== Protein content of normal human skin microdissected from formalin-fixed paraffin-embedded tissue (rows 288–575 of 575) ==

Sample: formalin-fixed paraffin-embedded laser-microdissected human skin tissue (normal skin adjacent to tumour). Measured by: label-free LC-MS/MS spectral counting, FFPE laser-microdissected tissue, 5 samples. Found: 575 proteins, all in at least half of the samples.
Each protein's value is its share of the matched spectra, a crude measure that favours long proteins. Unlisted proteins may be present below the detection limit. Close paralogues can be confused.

* ARG1 — 0.071%
* RPL11 — 0.071%
* RPL13 — 0.071%
* FARSA — 0.07%
* PSMB6 — 0.07%
* SRSF2 — 0.07%
* ATP5F1D — 0.069%
* RPS14 — 0.068%
* CCT4 — 0.068%
* KRT6B — 0.068%
* CYB5A — 0.068%
* CLIC1 — 0.066%
* GOT2 — 0.066%
* HSP90B1 — 0.066%
* GNB2 — 0.066%
* NDRG1 — 0.066%
* ORM1 — 0.064%
* RPS6 — 0.063%
* PIGR — 0.063%
* TTR — 0.063%
* RPS10 — 0.063%
* TPM3 — 0.063%
* S100A16 — 0.063%
* YWHAH — 0.063%
* PDLIM1 — 0.063%
* KPNB1 — 0.062%
* MIF — 0.062%
* PLIN3 — 0.061%
* CRYAB — 0.061%
* CKB — 0.061%
* RTN4 — 0.061%
* HMGN2 — 0.061%
* HNRNPD — 0.061%
* SERBP1 — 0.061%
* DDX17 — 0.061%
* GDI2 — 0.061%
* RPS7 — 0.061%
* S100A14 — 0.06%
* PGLS — 0.06%
* HMGA1 — 0.06%
* NAP1L4 — 0.06%
* CORO1A — 0.06%
* RAB14 — 0.06%
* RPL28 — 0.06%
* RPL19 — 0.06%
* H1-2 — 0.06%
* GRN — 0.059%
* ADRM1 — 0.059%
* HNRNPH3 — 0.059%
* DLST — 0.059%
* TMSB10 — 0.058%
* SYNCRIP — 0.058%
* KRT13 — 0.058%
* TUBB2A — 0.058%
* CDH1 — 0.058%
* BPIFA1 — 0.058%
* LMNB2 — 0.058%
* FSCN1 — 0.057%
* TOLLIP — 0.057%
* RPL34 — 0.056%
* CLTA — 0.056%
* PABPN1 — 0.056%
* ADIRF — 0.056%
* PRDX5 — 0.055%
* STMN1 — 0.055%
* ACO2 — 0.055%
* ST13 — 0.055%
* CLTC — 0.055%
* ENSA — 0.055%
* XRCC5 — 0.055%
* GPNMB — 0.055%
* LSM2 — 0.055%
* POSTN — 0.055%
* DDOST — 0.055%
* RPL14 — 0.055%
* YWHAQ — 0.055%
* ANP32A — 0.054%
* RPS15A — 0.053%
* PABPC1 — 0.053%
* SLC25A11 — 0.053%
* C4B — 0.053%
* PSMB1 — 0.053%
* GPI — 0.053%
* TUFM — 0.053%
* RPL22 — 0.053%
* DDX39A — 0.053%
* SERPINB12 — 0.053%
* EEF1D — 0.053%
* LSM8 — 0.053%
* TPD52L2 — 0.052%
* CALR — 0.052%
* VCL — 0.052%
* ASPRV1 — 0.052%
* APOD — 0.052%
* APOA2 — 0.052%
* CKAP4 — 0.051%
* FTL — 0.051%
* ITIH1 — 0.051%
* TGM3 — 0.05%
* CPA3 — 0.05%
* PSMA4 — 0.05%
* RPS24 — 0.05%
* PSMA1 — 0.05%
* RBBP4 — 0.05%
* RPL10A — 0.05%
* COX5A — 0.05%
* PYCARD — 0.05%
* AKR1A1 — 0.05%
* RPL13A — 0.05%
* ACAT2 — 0.05%
* NUCB1 — 0.05%
* VAT1 — 0.05%
* NAGK — 0.049%
* CNDP2 — 0.049%
* C9 — 0.049%
* GM2A — 0.048%
* RPS26 — 0.047%
* RPL18 — 0.047%
* ATP6V1G1 — 0.047%
* ENO2 — 0.046%
* SSR4 — 0.046%
* GNAI2 — 0.046%
* SERPINA3 — 0.046%
* GAA — 0.046%
* EIF6 — 0.046%
* SNRPD2 — 0.046%
* CANX — 0.046%
* EIF3B — 0.045%
* CAVIN1 — 0.045%
* HMGN1 — 0.044%
* GANAB — 0.044%
* RPS11 — 0.044%
* RNPEP — 0.044%
* DAPL1 — 0.044%
* GGCT — 0.044%
* CKMT1A — 0.044%
* SPRR1A — 0.044%
* RPL30 — 0.044%
* EFHD2 — 0.044%
* TMEM109 — 0.044%
* PYM1 — 0.044%
* RPL29 — 0.044%
* H2AZ1 — 0.044%
* TGFBI — 0.044%
* MDH1 — 0.044%
* MAPRE1 — 0.044%
* CRK — 0.043%
* ATP1B1 — 0.043%
* SRSF4 — 0.043%
* RPL35A — 0.043%
* COL18A1 — 0.043%
* PSMB2 — 0.043%
* RAB6A — 0.043%
* PEA15 — 0.043%
* GLUD1 — 0.043%
* BGN — 0.043%
* VDAC1 — 0.042%
* AHSG — 0.042%
* SNU13 — 0.042%
* PLS3 — 0.041%
* PPP2R1A — 0.041%
* HPX — 0.041%
* PDIA6 — 0.041%
* SNRPF — 0.041%
* DSC2 — 0.041%
* CDV3 — 0.041%
* CMA1 — 0.04%
* ABHD14B — 0.04%
* SPRR2B — 0.04%
* HSD17B4 — 0.04%
* RAB25 — 0.04%
* EIF2S3 — 0.04%
* TBCA — 0.04%
* ARL8B — 0.04%
* GLOD4 — 0.04%
* ALYREF — 0.04%
* F13A1 — 0.04%
* EMILIN1 — 0.04%
* ALDH3A1 — 0.039%
* COL4A2 — 0.039%
* HSD17B10 — 0.039%
* MAGOHB — 0.039%
* EIF3I — 0.039%
* TCP1 — 0.039%
* RPL6 — 0.039%
* ARHGDIB — 0.039%
* PPIB — 0.036%
* A2M — 0.036%
* RAB5C — 0.035%
* H2BC26 — 0.035%
* SOD2 — 0.035%
* IGKV2D-28 — 0.035%
* PSMD11 — 0.035%
* ARPC5 — 0.035%
* CAT — 0.034%
* LMNB1 — 0.034%
* H1-3 — 0.034%
* SARNP — 0.034%
* CTSC — 0.034%
* HDLBP — 0.034%
* RPL38 — 0.034%
* RPL35 — 0.034%
* APRT — 0.034%
* AK3 — 0.034%
* EFEMP1 — 0.034%
* RPS27 — 0.034%
* GSS — 0.032%
* LY6D — 0.032%
* TAGLN — 0.032%
* LRRC47 — 0.031%
* COL12A1 — 0.031%
* PSMB8 — 0.031%
* KPRP — 0.031%
* SRSF7 — 0.031%
* ATP6V1A — 0.031%
* PDCD5 — 0.031%
* OTUB1 — 0.031%
* PTGDS — 0.031%
* LASP1 — 0.031%
* TMX1 — 0.03%
* RPS4X — 0.03%
* EIF4A3 — 0.03%
* ARHGAP1 — 0.03%
* PSMA3 — 0.029%
* CA2 — 0.029%
* DSG3 — 0.029%
* UBE2V2 — 0.029%
* LGALS3BP — 0.029%
* BOLA2 — 0.029%
* CYCS — 0.025%
* IGKV3D-11 — 0.025%
* CS — 0.025%
* DYNC1I2 — 0.025%
* FAM25A — 0.025%
* LSM6 — 0.025%
* IL1RN — 0.025%
* ATP5ME — 0.025%
* DSTN — 0.025%
* G3BP1 — 0.024%
* ATP6V1E1 — 0.024%
* SERPINF1 — 0.024%
* APEX1 — 0.024%
* DBNL — 0.024%
* HNRNPA0 — 0.024%
* CLTB — 0.024%
* PPA1 — 0.024%
* TIMM13 — 0.024%
* SORD — 0.024%
* RPL24 — 0.024%
* CHP1 — 0.024%
* S100A4 — 0.024%
* AK2 — 0.024%
* DR1 — 0.024%
* PGM2 — 0.024%
* WDR1 — 0.024%
* SERPINH1 — 0.024%
* LAMP1 — 0.021%
* SSB — 0.021%
* PAFAH1B3 — 0.021%
* IGHV1-69D — 0.021%
* FDPS — 0.021%
* BLVRB — 0.021%
* RPL9 — 0.021%
* EIF5A — 0.021%
* ATP5PF — 0.021%
* PCOLCE — 0.021%
* RPL37A — 0.021%
* ARPC5L — 0.021%
* PURA — 0.021%
* TFG — 0.021%
* ARPC2 — 0.021%
* HLA-DRB1 — 0.021%
* EEF1B2 — 0.021%
* PSME2 — 0.021%
* U2AF1 — 0.021%
* ESYT1 — 0.021%
* HSPA2 — 0.021%
* ATP2A2 — 0.021%
* TAF15 — 0.021%
* ECH1 — 0.021%
* GYG1 — 0.021%
* SRSF9 — 0.021%
* RAB7A — 0.021%
* HADHB — 0.021%
* ILF3 — 0.021%
* PSMB9 — 0.021%
* FERMT3 — 0.021%
* CHMP4B — 0.021%